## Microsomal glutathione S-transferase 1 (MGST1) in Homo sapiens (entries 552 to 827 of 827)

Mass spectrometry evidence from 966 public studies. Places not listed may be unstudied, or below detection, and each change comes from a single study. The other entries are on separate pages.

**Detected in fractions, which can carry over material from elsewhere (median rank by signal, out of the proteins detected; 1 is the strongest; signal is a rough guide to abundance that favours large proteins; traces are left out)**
• lung, extracellular vesicles | no. 60 of 1800 (1 study)
• adipocytes, extracellular vesicles | no. 43 of 920 (1 study)
• 16HBE14o- cells, microvesicles | no. 100 of 3800 (1 study)
• adipocytes, mitochondria | no. 82 of 2000 (1 study)
• pancreatic cancer cell lines, nucleus | no. 120 of 2800 (1 study)
• PNT2 cells, membranes | no. 140 of 3000 (1 study)
• liver, RIPA-soluble fraction | no. 130 of 2200 (1 study)
• liver, low-speed pellet | no. 180 of 3600 (1 study)
• Kelly cells, plasma membrane | no. 180 of 3400 (1 study)
• SUM159PT cells, lipid droplets | no. 79 of 620 (1 study)
• breast adipose tissue, extracellular vesicles | no. 180 of 2300 (1 study)
• NLF cells, plasma membrane | no. 270 of 4300 (1 study)
• 16HBE14o- cells, microvesicles (Homo sapiens with Mycobacteroides abscessus) | no. 280 of 4500 (1 study)
• vascular smooth muscle cells, extracellular vesicles | no. 260 of 3900 (1 study)
• ARPE-19 cells, late endosomes | no. 200 of 2400 (1 study)
• HAP1 cells, mitochondria | no. 220 of 2700 (1 study)
• A549 cells, early endosomes (Homo sapiens with Influenza A virus) | no. 390 of 7400 (1 study)
• ARPE-19 cells, early endosomes | no. 240 of 2600 (1 study)
• liver, RIPA-insoluble fraction | no. 190 of 1600 (1 study)
• THP-1 macrophages, lipid droplets | no. 190 of 1600 (1 study)
• umbilical vein endothelial cells, mitochondria | no. 280 of 2900 (1 study)
• lung, soluble fraction | no. 250 of 2300 (1 study)
• MRC-5 cells, extracellular vesicles | no. 160 of 830 (1 study)
• liver, microsomes | no. 350 of 3800 (1 study)
• K562 cells, mitochondria insoluble fraction | no. 300 of 2700 (1 study)
• A549 cells, late endosomes (Homo sapiens with Influenza A virus) | no. 510 of 7200 (1 study)
• NCI-H358 tumoroids, extracellular matrix extract | no. 300 of 2500 (1 study)
• dermal fibroblasts, extracellular matrix | no. 230 of 1400 (1 study)
• foreskin fibroblasts, cytoplasm | no. 470 of 5900 (1 study)
• neuroblastoma xenograft, plasma membrane | no. 410 of 4400 (1 study)
• engineered vascular tissue, ECM-enriched extract (guanidine) | no. 560 of 7800 (1 study)
• SH-SY5Y cells, plasma membrane | no. 450 of 4600 (1 study)
• spinal cord, synaptoneurosomes | no. 520 of 5500 (1 study)
• HT-1197 cells, amyloid fraction | no. 270 of 1500 (1 study)
• MRC-5 cells, membranes | no. 380 of 2800 (1 study)
• IMR-90 cells, soluble fraction | no. 610 of 7100 (1 study)
• glioblastoma cells, mitochondria-associated membranes | no. 660 of 7500 (1 study)
• HCT116 cells, mitochondria | no. 400 of 2700 (1 study)
• virions (Zaire ebolavirus with Homo sapiens) | no. 460 of 3300 (1 study)
• SK-BR-3 cells, membranes | no. 400 of 2500 (1 study)
• engineered vascular tissue, soluble extract | no. 730 of 8100 (1 study)
• myeloma plasma cells, cell surface | no. 370 of 2000 (1 study)
• mammary epithelial cells, ribosomes | no. 250 of 880 (1 study)
• NCCIT cells, membranes | no. 500 of 3400 (1 study)
• U2OS cells, mitochondria-enriched membranes | no. 530 of 3900 (1 study)
• pancreatic cancer cell lines, cell surface | no. 520 of 3600 (1 study)
• BJ fibroblasts, protein aggregates | no. 340 of 1500 (1 study)
• SHEP21N cells, membranes | no. 510 of 3200 (1 study)
• IMR-5 cells, plasma membrane | no. 620 of 4500 (1 study)
• KG-1a cells, SMA-resistant membranes | no. 490 of 2700 (1 study)
• MCF7 cells, membrane and organelle fraction | no. 420 of 1800 (1 study)
• IMR-90 cells, insoluble fraction | no. 850 of 7300 (1 study)
• IMR-90 cells, lysosomes | no. 360 of 1300 (1 study)
• fibroblasts, mitochondria | no. 510 of 2300 (1 study)
• kidney tubulointerstitium, cellular fraction | no. 480 of 2000 (1 study)
• foreskin fibroblasts, nucleus | no. 720 of 4500 (1 study)
• HEK293 cells, mitochondria | no. 990 of 7000 (2 studies, 900 to 1100)
• N/TERT keratinocytes, cell surface | no. 630 of 2800 (1 study)
• iPSC-derived cardiac fibroblast matrix, decellularized extracellular matrix | no. 900 of 5700 (1 study)
• myoblasts, membranes | no. 660 of 3000 (1 study)
• ascites, extracellular vesicles | no. 660 of 2900 (1 study)
• P493-6 cells, membranes | no. 630 of 2700 (1 study)
• Caco-2 cells, membranes | no. 650 of 2600 (1 study)
• KBM-7 cells, chromatin | no. 740 of 3200 (1 study)
• HEK293T cells, mitochondria | no. 700 of 2900 (1 study)
• glomerulus, cellular fraction | no. 630 of 2300 (1 study)
• SiHa cells, cytoplasm | no. 620 of 2200 (1 study)
• HCT116 cells, membranes | no. 870 of 3800 (1 study)
• U2OS cells, mitochondrial membranes | no. 870 of 3600 (1 study)
• NB-EBC1 cells, plasma membrane | no. 1000 of 5000 (1 study)
• K562 cells, lysosomes | no. 900 of 3700 (1 study)
• virions (Human betaherpesvirus 5 with Homo sapiens) | no. 810 of 2800 (1 study)
• BEAS-2B cells, nucleus | no. 1000 of 3600 (1 study)
• PC-3 cells, membranes | no. 1200 of 4600 (1 study)
• rhabdomyosarcoma cells, membranes | no. 1200 of 4500 (1 study)

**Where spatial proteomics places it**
• endoplasmic reticulum | MRC-5 cells, THP-1 cells, A549 cells

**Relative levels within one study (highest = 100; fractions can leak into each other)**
• kidney cancer cell lines 100, breast cancer cell lines 70, urinary tract cancer cells 65, pancreas cancer cell lines 61, down to skin cancer cell lines 12
• hCMEC/D3 cells crude membranes 100, hCMEC/D3 cells plasma membrane 92, HBMEC/ciB cells crude membranes 24, HBMEC/ciB cells plasma membrane 24
• HCC1187 cells 100, HCC1937 cells 87, HCC70 cells 77, SK-BR-3 cells 47, down to BT-549 cells 26
• BT-20 cells 100, HCC38 cells 63, SUM149PT cells 58, T47D cells 45, down to CAL-51 cells 17
• HCC2157 cells 100, MDA-MB-231 cells 88, MDA-MB-453 cells 86, HCC1937 cells 78, down to SUM185PE cells 38
• hepatocytes 100, Kupffer cells 15, hepatic stellate cells 10, liver sinusoidal endothelial cells 5
• induced pluripotent stem cells 100, foreskin fibroblasts 90, embryoid bodies 41
• A-498 cells 100, Caki-2 cells 52, ACHN cells 34, Caki-1 cells 18, down to ECRF24 cells 12
• HL-60 cells 100, ME-1 cells 52, MM1 cells 39, Kasumi-1 cells 33, down to MV4-11 cells 3
• RPMI-7951 cells 100, SK-MEL-1 cells 42, A375 cells 30, G-361 cells 12, down to SK-MEL-3 cells 1
• SU.86.86 cells 100, KYSE-270 cells 26, COR-L24 cells 8
• PNT2 cells membranes 100, SK-BR-3 cells membranes 45, Caco-2 cells membranes 33
• NUGC cells 100, MKN cells 44
• induced pluripotent stem cells 100, HUVEC 48, iPSC-derived endothelial cells 27
• adipocytes 100, white adipose tissue 19, stromal vascular fraction 13
• RPE1 cells 100, HCT116 cells 44, U2OS cells 11, HEK293T cells 5
• HuH-1 cells 100, PLC/PRF/5 cells 71, SNU-387 cells 59, HepG2 cells 57, down to SNU-182 cells 1
• NCI-H1975 cells 100, MCF7 cells 72, NCI-H2030 cells 67, SK-MEL-2 cells 30, down to LPS141 cells 7
• Panc 10.05 cells 100, HPAC cells 73, AsPC-1 cells 47, SW1990 cells 27, down to MIA PaCa-2 cells 9
• LNCaP cells 100, GAMG cells 84, RKO cells 84, A549 cells 69, down to HEK293 cells 1
• HuH-1 cells 100, PLC/PRF/5 cells 71, SNU-387 cells 58, HepG2 cells 57, down to SNU-182 cells 1
• NCI-H1437 cells culture medium 100, NCI-H1975 cells culture medium 21
• GIN8 cells 100, GIN28 cells 67, astrocytes 49, GIN31 cells 23
• GIN8 cells membranes 100, GIN28 cells membranes 50, astrocytes membranes 43, GIN31 cells membranes 26
• CaOV3 cells 100, JHOC-5 cells 38, NIH:OVCAR-3 cells 32, SK-OV-3 cells 17, down to IGROV1 cells 1
• NOMO-1 cells 100, K562 cells 41
• MCF10A cells 100, MDA-MB-231 cells 19, BT-549 cells 1
• fractions of MDA-MB-231 cells: motile vesicles 100, blebbisomes 96, large extracellular vesicles 75, small extracellular vesicles 3

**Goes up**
• human 1BR3-hTERT immortalized fibroblasts | 6 Gy irradiation (48 h) vs untreated, in PBRM1 knockout cells | 1.6-fold (n=2)
• human A375 melanoma cells | auranofin vs untreated control | 2.6-fold (n=3)
• human A375 melanoma cells | riboflavin-deficient vs 1 µM riboflavin medium, 96 h | 1.6-fold (n=5)
• human A375 melanoma cells | riboflavin-deficient vs 1 µM riboflavin medium, 144 h | 2.1-fold (n=5)
• human A549 lung adenocarcinoma cells | dexamethasone (1 µM, 48 h) vs untreated | 1.9-fold (n=4)
• human A549 lung carcinoma cells | cisplatin vs dimethylformamide vehicle | 1.7-fold (n=5)
• human A549-ACE2 cells | SARS-CoV-2 infection (24 h) vs mock | 1.7-fold (n=4)
• human A673 Ewing sarcoma cells with doxycycline-inducible EWSR1-FLI1 shRNA | doxycycline-induced EWSR1-FLI1 knockdown vs untreated | 2-fold (n=3)
• human ASC/TERT1 adipose-derived mesenchymal stem cells carrying an empty vector | osteogenic induction for 14 days vs growth medium (day 0), mock control cells | 2.1-fold (n=3)
• human bone marrow-derived mesenchymal stromal cells expanded in culture | adipogenic differentiation (14 days) vs undifferentiated | 6.2-fold (n=5)
• human colon cancer epithelial cells in culture | PCM554 vs control | 1.6-fold (n=3)
• cultured human cells | covalent PIN1 inhibitor CL41 vs DMSO | 1.5-fold (n=2)
• cultured human cells | covalent PIN1 inhibitor CL71 vs DMSO | 1.4-fold (n=2)
• cultured human cells | covalent PIN1 inhibitor CL74 vs DMSO | 1.4-fold (n=2)
• adipocytes differentiated in culture from stromal vascular fraction cells of human subcutaneous adipose tissue | rosiglitazone vs solvent control | 8-fold (n=7)
• frontal cortex tissue homogenates from human donors | Alzheimer's disease (Braak 4-6) vs non-demented controls (Braak 0-3) | 1.6-fold (n=30)
• human HAP1 cells | IFNα2a vs untreated, in USP18 knockout | 1.7-fold (n=3)
• human HCC827 lung adenocarcinoma cells | gefitinib-resistant HCC827/GR vs parental HCC827 | 1.8-fold (n=3)
• human HCT116 colorectal cancer cells | BRG1 knockout after 8 months vs early time point | 1.3-fold (n=2)
• human HCT116 colorectal cancer cells | CSC-enriched spheroids in serum-free 3D culture vs adherent parental cells in serum-containing medium | 1.8-fold (n=3)
• human HEK293 cells | MFN2-FLAG re-expression vs MFN2 knockout | 1.8-fold (n=5)
• human HEK293 wild-type cells | hypoxia (1% O2, 1 week) vs normoxia (21% O2) | 4-fold (n=3)
• human HEK293T cells | CerS6-Flag transfection vs empty vector | 1.6-fold (n=4)
• human HEK293T cells | DMAC1 knockout vs wild type | 1.6-fold (n=3)
• human HEK293T cells | NDUFAF4 knockout vs wild type | 1.6-fold (n=3)
• human HFF-1 foreskin fibroblasts | HCMV infection (48 h) vs mock, in ZAP knockout cells | 1.6-fold (n=4)
• human HT-1080 fibrosarcoma cells | RSL3 vs vehicle (DMSO) | 1.4-fold (n=3)
• NP-40-insoluble fraction of human IMR90 lung fibroblasts | replicative senescent vs proliferative | 1.8-fold (n=4)
• NP-40-insoluble fraction of human IMR90 lung fibroblasts | replicative senescent vs proliferative, both ATP-supplemented | 2.1-fold (n=4)
• NP-40-soluble fraction of human IMR90 lung fibroblasts | replicative senescent vs proliferative, both ATP-supplemented | 1.7-fold (n=4)
• total lysate of human IMR90 lung fibroblasts | replicative senescent vs proliferative | 1.6-fold (n=4)
• proliferative early-passage human IMR90 lung fibroblasts | Inflachromene (5 days) vs untreated | 2.9-fold (n=3)
• proliferative early-passage human IMR90 lung fibroblasts | serum starvation (0.01% FBS, 1 day) vs complete medium | 2-fold (n=3)
• proliferative early-passage human IMR90 lung fibroblasts | hydrogen peroxide (2 h, lysed 24 h later) vs untreated | 1.8-fold (n=3)
• induced hepatocytes differentiated from human iPSCs in culture vs human induced pluripotent stem cells | induced hepatocytes vs iPSCs, both control | 2.1-fold (n=5)
• human Ff-I01 iPSCs differentiated into hepatocyte-like cells in 2D culture | day 13 of differentiation vs day 0 iPSCs | 1.4-fold (n=3)
• human Ff-I01 iPSCs differentiated into hepatocyte-like cells in 2D culture | day 17 of differentiation vs day 0 iPSCs | 14-fold (n=2)
• human Ff-I01 iPSCs differentiated into hepatocyte-like cells in 2D culture | day 21 of differentiation vs day 0 iPSCs | 13-fold (n=3)
• human K029A melanoma cells | chronic BRAF-inhibitor resistant vs parental, both DMSO-treated | 6.1-fold (n=3)
• lysosomes isolated by Lyso-IP from human K562 CRISPRi cells (total lysosomal extract) | ATP6V1E1 knockdown vs non-targeting control | 1.6-fold (n=3)
• human K562 chronic myeloid leukemia cells and their imatinib-resistant derivative ImR | imatinib-resistant ImR vs parental K562, both drug-free | 2.7-fold (n=4)
• fresh-frozen tumour tissue from patients with liver or bile duct cancers | hepatocellular carcinoma vs intrahepatic cholangiocarcinoma on normal liver | 6.5-fold (n=6)
• membrane proteins from human lung adenocarcinoma cell lines | CL1-5 cell line vs CL1-0 cell line | quantified only in CL1-5 (n=3)
• formalin-fixed paraffin-embedded non-small cell lung cancer tissue | lung adenocarcinoma vs squamous cell carcinoma | 2.3-fold (n=14)
• human MCF7 breast cancer cells | long-term estrogen-deprived (LTED) vs parental, both serum-starved and unstimulated | 2.8-fold (n=3)
• human MCF7 breast cancer cells | long-term estrogen-deprived (LTED) cells in their own estrogen-free medium vs parental cells in normal medium | 2.1-fold (n=3)
• human MCF7 breast cancer cells | long-term estrogen deprivation vs parental regular medium | 2.4-fold (n=3)
• human MDA-MB-231 breast cancer cells | palbociclib (7 days) vs DMSO, in serum-containing medium | 1.9-fold (n=2)
• human MDA-MB-231 breast cancer cells | palbociclib (7 days) vs DMSO, serum-free medium for the last 24 h | 1.7-fold (n=3)
• human MDA-MB-231BR breast cancer cells | Plasmax vs DMEM culture medium | quantified only in Plasmax (n=3)
• human MHH-ES-1 Ewing sarcoma cells with doxycycline-inducible EWSR1-FLI1 shRNA | doxycycline-induced EWSR1-FLI1 knockdown vs untreated | 1.5-fold (n=3)
• mitochondria isolated from human MOLM-13 Cas9-expressing leukemia cells | COX4I1 sgRNA vs control sgRNA | 1.4-fold (n=3)
• in vitro polarized macrophages derived from blood monocytes of healthy donors | M1 polarization (LPS + IFN-gamma) vs M2 polarization (IL-4 + IL-13) | 2-fold (n=3)
• human PANC-1 pancreatic carcinoma cells | vvDD-IL2 vaccinia virus infection vs mock | 1.4-fold (n=4)
• human pancreatic ductal adenocarcinoma cells | JWJ-01-306 (5 days) vs DMSO | 1.6-fold (n=3)
• pancreatic cells differentiated in vitro from human embryonic stem cell line HUES8 | day 59 duct-like organoids vs day 13 pancreatic progenitors | 3.4-fold (n=3)
• human ReNcell neural stem cells differentiated into neurons | day 8 vs day 0 of neuronal induction, 2D culture | 1.9-fold (n=2)
• human ReNcell neural stem cells differentiated into neurons | day 18 vs day 0 of neuronal induction, 2D culture | 1.7-fold (n=2)
• human ReNcell neural stem cells differentiated into neurons | day 18 vs day 0 of neuronal induction, 3D culture | 2.1-fold (n=2)
• human RPE1 cells arrested in G1 with palbociclib | palbociclib alone (enlarged) vs palbociclib plus Torin1 for 6 days | 1.4-fold (n=3)
• human RPE1 cells arrested in G1 with palbociclib | enlarged cells vs contact-inhibited cells, both in palbociclib for 6 days | 1.8-fold (n=3)
• full-thickness skin biopsies from leg wounds of healthy older adults | 2 days after wounding vs 1 day after wounding | 1.7-fold (n=14)
• patient-derived SU-DIPGXIII diffuse midline glioma cells | FB23-2 (8 µM, 24 h) vs DMSO | quantified only in FB23-2 (n=3)
• human T-5H-FC#1 myxoid liposarcoma model cells transduced with lentiviral shRNA, grown as adherent monolayer cultures | GPX1 shRNA knockdown vs non-targeting control shRNA | 2.1-fold (n=3)
• undifferentiated human THP-1 monocytic cells | 20 nm ammonium gold nanoparticles (15 µg/mL, 24 h) vs untreated | 1.6-fold (n=3)
• PMA-differentiated human THP-1 macrophages | MVA infection (12 h) vs mock-infected (12 h) | 1.4-fold (n=2)
• PMA-differentiated human THP-1 macrophages vs human THP-1 cells | PMA-differentiated M0 macrophages vs undifferentiated THP-1 monocytes | 4.1-fold (n=3)
• human WPMY-1 prostate stromal cells | miR-141 overexpression vs scrambled control | 1.6-fold (n=3)

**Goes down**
• human 22Rv1 prostate cancer cells vs human RWPE-1 benign prostate epithelial cells | 22Rv1 prostate cancer cells vs benign RWPE-1 cells, both in MEM | 9.7-fold (n=3)
• ascending colon biopsies from pediatric patients | Crohn's disease affected area vs control | 2.2-fold (n=32)
• ascending colon biopsies from pediatric patients | ulcerative colitis affected area vs control | 2.3-fold (n=30)
• ascending colon biopsies from pediatric patients | Crohn's disease affected area vs non-affected area | 2.2-fold (n=32)
• surgically resected breast tissue from patients with triple-negative breast cancer | triple-negative breast tumor vs matched adjacent non-tumor tissue | 3.1-fold (n=9)
• human BT-549 breast cancer cells vs human MCF-10A breast epithelial cells | BT-549 triple-negative breast cancer cells vs non-tumorigenic MCF-10A cells | 250-fold (n=9)
• engineered cardiac microtissues from human embryonic stem cell-derived cardiomyocytes and fibroblasts | hESC-macrophage engraftment vs no macrophages, day 3 | 1.8-fold (n=7)
• human cerebral organoids derived from stem cells | day 43 vs day 0 of differentiation | 2.1-fold (n=4)
• human cerebral organoids derived from stem cells | day 70 vs day 0 of differentiation | 2.1-fold (n=4)
• human cerebral organoids derived from stem cells | day 120 vs day 0 of differentiation | 1.8-fold (n=4)
• extracellular vesicles isolated from the interstitium of human colon tissue | colon tumour vs non-tumour mucosa | 2.1-fold (n=10)
• colon tissue of patients with metastatic colorectal cancer | primary colorectal carcinoma vs normal adjacent mucosa | 4.5-fold (n=4)
• 10-week cortical organoids differentiated from human induced pluripotent stem cells vs human induced pluripotent stem cells (UCLiOO017-A-1 line) | cortical organoids (IDMA medium) vs undifferentiated iPSCs | quantified only in iPSC (n=3)
• cultured human cells | FBL knockdown vs scrambled control, 48 h | 1.5-fold (n=3)
• cultured human cells | FBL knockdown vs scrambled control, 96 h | 1.8-fold (n=3)
• embryoid bodies differentiated from human hi12 iPSCs vs human hi12 induced pluripotent stem cells | embryoid bodies vs iPSCs | 2.5-fold (n=3)
• embryoid bodies differentiated from human H9 embryonic stem cells vs human H9 embryonic stem cells | embryoid body differentiation vs undifferentiated stem cells | 1.4-fold (n=3)
• human HEK293 cells | MFN2 knockout vs wild type | 1.6-fold (n=5)
• human induced pluripotent stem cells undergoing hepatogenic differentiation | day 12 of hepatogenic differentiation vs day 0 undifferentiated | 2-fold (n=4)
• immature hepatocytes (day 16 of differentiation) derived from human embryonic stem cells | HNF4A DNA-binding domain deletion vs wild type, at day 16 | 2.2-fold (n=4)
• human HL-60 acute myeloid leukemia cells | venetoclax-azacitidine resistant subline vs parental | 3.1-fold (n=4)
• human HL-60 clone 15 cells | sodium butyrate plus IL-5 (5 days) vs undifferentiated | 1.6-fold (n=4)
• human HT-29 colorectal adenocarcinoma cells | 25 µM mitragynine (24 h) vs DMSO vehicle | 2.4-fold (n=5)
• human HT-29 colorectal adenocarcinoma cells | 50 µM mitragynine (24 h) vs DMSO vehicle | 2-fold (n=5)
• human hiPSC-derived Ngn2-induced neurons vs human hiPSCs | Ngn2-induced neurons (18 days) vs hiPSCs | 9.3-fold (n=2)
• H9 human embryonic stem cells differentiating into induced neurons by NGN2 induction | day 2 vs day 0 of neuronal differentiation | 1.6-fold (n=2)
• H9 human embryonic stem cells differentiating into induced neurons by NGN2 induction | day 4 vs day 0 of neuronal differentiation | 3.6-fold (n=2)
• H9 human embryonic stem cells differentiating into induced neurons by NGN2 induction | day 6 vs day 0 of neuronal differentiation | 7.2-fold (n=2)
• H9 human embryonic stem cells differentiating into induced neurons by NGN2 induction | day 8 vs day 0 of neuronal differentiation | 9.8-fold (n=2); this study has 2 more such comparisons
• human iPSC-derived cells carrying doxycycline-inducible NGN2, cultured feeder-free | day 7 of neuronal induction vs undifferentiated iPSCs | 4.2-fold (n=3)
• human iPSC-derived cells carrying doxycycline-inducible NGN2, cultured feeder-free | day 14 of neuronal induction vs undifferentiated iPSCs | 3.5-fold (n=3)
• decellularized extracellular matrix deposited by iPSC-derived cardiac fibroblasts | pro-fibrotic conditions (no bFGF, higher seeding density) vs control (bFGF) | 2.7-fold (n=3)
• human iPSC-derived endothelial cells vs human induced pluripotent stem cells | iPSC-derived endothelial cells (day 21) vs undifferentiated iPSCs | 3.5-fold (n=3)
• human induced pluripotent stem cells differentiated into keratinocytes in culture | day 17 of differentiation vs day 0 | 2.4-fold (n=5)
• human KOLF2.1J iPSCs differentiated into neurons in culture | day 3 of neuronal differentiation vs undifferentiated iPSCs | 2.5-fold (n=5)
• human KOLF2.1J iPSCs differentiated into neurons in culture | day 7 of neuronal differentiation vs undifferentiated iPSCs | 3.3-fold (n=5)
• human KOLF2.1J iPSCs differentiated into neurons in culture | day 10 of neuronal differentiation vs undifferentiated iPSCs | 4.1-fold (n=5)
• human KOLF2.1J iPSCs differentiated into neurons in culture | day 14 of neuronal differentiation vs undifferentiated iPSCs | 4.8-fold (n=5); this study has 2 more such comparisons
• human Ff-I01 iPSCs differentiated into hepatocyte-like cells in 2D culture | day 9 of differentiation vs day 0 iPSCs | 1.5-fold (n=3)
• liver tissue from patients with hepatocellular carcinoma | hepatocellular carcinoma tumor vs adjacent non-tumor tissue | 2.9-fold (n=124)
• liver tissue of hepatocellular carcinoma patients | hepatocellular carcinoma tumor vs matched adjacent non-tumor tissue | 2.2-fold (n=8)
• formalin-fixed paraffin-embedded liver tissue from patients with hepatocellular carcinoma | lymphocyte-rich hepatocellular carcinoma vs adjacent normal tissue | 2.2-fold (n=13)
• RIPA-soluble protein fraction of human liver tissue | severe alcohol-related hepatitis vs healthy liver | 2.1-fold (n=11)
• RIPA-insoluble protein fraction of human liver tissue | severe alcohol-related hepatitis vs alcohol-related cirrhosis | 1.6-fold (n=11)
• human LNCaP prostate cancer cells vs human RWPE-1 benign prostate epithelial cells | LNCaP prostate cancer cells vs benign RWPE-1 cells, both in MEM | 2.3-fold (n=3)
• human LUHMES cells differentiated towards neurons in culture | day 15 of differentiation vs day 0, wild type | 10-fold (n=3)
• early-stage non-small cell lung cancer tumours | squamous cell carcinoma vs adenocarcinoma | 1.6-fold (n=32)
• early-stage non-small cell lung cancer tumours | large cell neuroendocrine carcinoma vs adenocarcinoma | 1.7-fold (n=10)
• primary non-small cell lung tumours from patients | squamous cell carcinoma vs adenocarcinoma | 3.4-fold (n=24)
• human MCF7 breast cancer cells | tamoxifen-resistant (TAMR) cells with 4-hydroxytamoxifen vs parental cells in normal medium | 1.6-fold (n=3)
• human MDA-MB-231 breast cancer cells vs human MCF-10A breast epithelial cells | MDA-MB-231 triple-negative breast cancer cells vs non-tumorigenic MCF-10A cells | 5.3-fold (n=9)
• primary human monocyte-derived macrophages differentiated in vitro from blood CD14+ monocytes | M2a (M-CSF, then IL-4 and IL-13) vs M1 (GM-CSF, then LPS and IFN-γ) | 3.5-fold (n=4)
• human MRC-5 lung fibroblast cells | baicalein vs control, both stimulated with TGF-β1 | 1.8-fold (n=3)
• monocyte-derived myeloid cells from healthy human blood donors | CAF-induced MDSC vs immature dendritic cells | 2-fold (n=3)
• primary human myotubes differentiated in culture from skeletal muscle myoblasts in serum-free medium | IGF1 supplementation vs none, day 5 of differentiation | 2.2-fold (n=4)
• primary human myotubes differentiated in culture from skeletal muscle myoblasts in serum-free medium | IGF1 supplementation vs none, day 7 of differentiation | 2.3-fold (n=4)
• primary human myotubes differentiated in culture from skeletal muscle myoblasts in serum-free medium | IGF1 supplementation vs none, day 8 of differentiation | 2.7-fold (n=4)
• primary human myotubes differentiated in culture from skeletal muscle myoblasts in serum-free medium | IGF1 supplementation vs none, day 9 of differentiation | 2.8-fold (n=4); this study has 2 more such comparisons
• human NCI-H510 small cell lung cancer cells with doxycycline-inducible ONECUT2 | ONECUT2 induction with doxycycline vs uninduced | 2-fold (n=4)
• human PC3 prostate cancer cells vs human RWPE-1 benign prostate epithelial cells | PC3 prostate cancer cells vs benign RWPE-1 cells, both in MEM | 3.1-fold (n=3)
• human RD embryonal rhabdomyosarcoma cells | STAU1 knockdown vs control | 1.6-fold (n=3)
• human pluripotent stem cells differentiating into cerebral organoids | 4 days vs 0 min of differentiation | 2-fold (n=4)
• human pluripotent stem cells differentiating into cerebral organoids | 8 days vs 0 min of differentiation | 2.5-fold (n=4)

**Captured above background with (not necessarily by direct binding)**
• anti-FLAG pull-downs from human 293FT cells | FLAG-SPSB1 pull-down vs empty vector pull-down | quantified only in SPSB1 bait (n=4)
• anti-HA pull-downs from human A549 cells expressing HA-tagged viral proteins | HA-SARS-CoV-2 ORF3 pull-down vs control pull-down | 9.9-fold (n=4)
• anti-HA pull-downs of ER-enriched post-mitochondrial fractions from human A549 cells | calnexin-HA pull-down vs untagged-cell pull-down, mock-infected | 6.2-fold (n=6)
• anti-V5 pull-downs from human A549 cells expressing doxycycline-induced V5-tagged proteins | V5-MSR1 pull-down vs V5-EGFP pull-down, both after IFNα | quantified only in MSR1 IFN (n=3)
• anti-p62 immunoprecipitates from human A549 cells vs IgG control immunoprecipitates from human A549 cells | p62 pull-down vs IgG control, untreated cells | 3.2-fold (n=4)
• GFP-Trap pull-downs from doxycycline-induced human Flp-In T-REx 293 cells | GFP-FIP200 pull-down vs GFP alone, EBSS starvation for 2 h | 2.3-fold (n=3)
• anti-FLAG pull-downs from human HEK293T cells co-expressing PLD3 and FICD | PLD3-FLAG pull-down vs untagged PLD3 control | quantified only in PLD3-FLAG bait (n=3)
• anti-myc pull-downs from human HEK293T cells | EMC1-myc (Bpa variants) pull-down vs empty vector control | 2.8-fold (n=4)
• anti-FLAG pull-downs from mitochondria of human HEK293T cells | TOMM22-FLAG pull-down vs empty vector pull-down, both after tBu-PhoX crosslinking | 2.8-fold (n=5)
• anti-HSP27 immunoprecipitations from human LNCaP prostate cancer cells | HSP27 immunoprecipitation vs beads-only control | 2.7-fold (n=3)
• human Group 3 medulloblastoma cells | NDP52 IP vs control IP, both irradiated | 2.2-fold (n=3)
• anti-HSP27 immunoprecipitations from human PC-3 prostate cancer cells | HSP27 immunoprecipitation vs beads-only control | 4.1-fold (n=3)
• anti-HSP27 immunoprecipitations from human PNT1A non-malignant prostate epithelial cells | HSP27 immunoprecipitation vs beads-only control | 2.2-fold (n=3)
• streptavidin pull-downs from human U2OS Flp-In T-REx cells expressing TurboID fusions, induced with tetracycline for 24 h | TurboID-TAp53β pull-down vs TurboID alone | quantified only in TAp53β (n=3)
• streptavidin pull-downs from human U87MG glioma cells | surface-biotinylated capture vs control capture, normoxia | 4.4-fold (n=3)
• streptavidin pull-downs from human U87MG glioma cells | endocytosed biotinylated capture vs control capture, normoxia | 5.2-fold (n=3)
• streptavidin pull-downs from human U87MG glioma cells | endocytosed biotinylated capture vs control capture, hypoxia | 3.2-fold (n=3)

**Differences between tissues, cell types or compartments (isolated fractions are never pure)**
• Homo sapiens extracellular vesicles | adipocyte-fraction EVs vs stromal vascular fraction EVs | 6.5-fold higher (n=11)
• Homo sapiens | primary adipocytes vs stromal vascular fraction | 7.6-fold higher (n=7)
• extracellular vesicles isolated by density gradient from postmortem brain tissue of individuals with Alzheimer's disease | density fraction 4 (endo-lysosomal-enriched EVs) vs fraction 1 (plasma membrane-enriched EVs) | 3.7-fold higher (n=8)
• extracellular vesicles isolated by density gradient from postmortem brain tissue of individuals with Alzheimer's disease | density fraction 7 (mitochondria-enriched EVs) vs fraction 4 (endo-lysosomal-enriched EVs) | 4-fold higher (n=8)
• extracellular vesicles isolated by density gradient from postmortem brain tissue of individuals with Alzheimer's disease | density fraction 8 vs fraction 1 | 20-fold higher (n=5)
• laser-capture microdissected formalin-fixed lung tissue from humans | fibroblastic foci vs IPF alveoli | 3.2-fold lower (n=12)
• Homo sapiens plasma membrane | HBMEC/ciB vs hCMEC/D3 plasma membrane | 3.9-fold lower (n=3)
• Homo sapiens | immortalized HCMEC/D3 cells vs primary HBMVEC | 1.6-fold lower (n=3)
• Homo sapiens | hepatic stellate cells vs hepatocytes | 8.6-fold lower (n=3)
• Homo sapiens | HepG2 cells vs PH5CH hepatocytes | 29-fold higher (n=3)
• Homo sapiens | HLE cells vs PH5CH hepatocytes | 9.4-fold higher (n=3)
• Homo sapiens | Huh-7 Lunet hepatoma cells vs HEK293 cells | 6-fold higher (n=4)
• Homo sapiens | HUVECs vs iPSCs | 2.1-fold lower (n=3)
• Homo sapiens | hiPS cells vs HEK293 cells, both carrying inducible KRAB-dCas9 | 70-fold higher (n=3)
• Homo sapiens | KURAMOCHI vs NIHOVCAR3 cells | 2.6-fold lower (n=6)
• Homo sapiens | KURAMOCHI vs CAOV3 cells | 7-fold lower (n=6)
• Homo sapiens | liver sinusoidal endothelial cells vs hepatocytes | 20-fold lower (n=3)
• laser-microdissected formalin-fixed paraffin-embedded lung sections from people with idiopathic pulmonary fibrosis | blood vessels vs alveoli | 9.5-fold lower (n=3)
• Homo sapiens | MCF-7 vs HEK293 cells | 17-fold higher (n=3)
• extracellular vesicles from human MDA-MB-231 breast cancer cells | MoVes vs small EVs | 28-fold higher (n=3)
• Homo sapiens | islets vs exocrine tissue, non-pregnant | 5.9-fold lower (n=6)
• Homo sapiens | RKO cells vs iPSCs | 1.7-fold higher (n=3)
• Homo sapiens | fibroblast-like synoviocytes vs mesenchymal stromal cells | 2.6-fold higher (n=5)
• Homo sapiens | visceral vs subcutaneous adipose tissue | 1.8-fold higher (n=32)